Serum neurotransmitters and related metabolites in mice carrying a 15q11-13 duplication compared with wild-type littermates

Duplication of human chromosome 15q11-q13 is one of the most common genetic causes of autism spectrum disorder and epilepsy. In this mouse model the orthologous region on mouse chromosome 7 is duplicated. Serum was taken from 8-week-old duplication mice and wild-type littermates after a 6-hour fast. A targeted LC-MS/MS panel then measured neurotransmitters together with related amino acids and tryptophan and tyrosine metabolites.

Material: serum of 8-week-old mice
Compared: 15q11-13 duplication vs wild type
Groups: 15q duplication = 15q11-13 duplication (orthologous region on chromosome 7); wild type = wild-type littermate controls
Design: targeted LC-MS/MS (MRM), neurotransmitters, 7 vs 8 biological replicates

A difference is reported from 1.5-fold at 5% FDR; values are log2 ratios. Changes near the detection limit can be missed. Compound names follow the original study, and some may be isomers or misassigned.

Of 30 compounds tested, none was higher and 2 lower in “15q duplication” than in “wild type”.

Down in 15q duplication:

| Compound | Log2 fold change |
| --- | --- |
| Xanthurenic acid | -0.9 |
| Dopamine | -0.8 |

The two lower compounds come from different pathways. Xanthurenic acid is a kynurenine-pathway product of tryptophan, formed from 3-hydroxykynurenine, while dopamine is a catecholamine. Dopamine does not cross the blood-brain barrier, so serum levels mostly reflect peripheral sources such as the adrenal glands, sympathetic nerves and gut, not brain neurotransmission.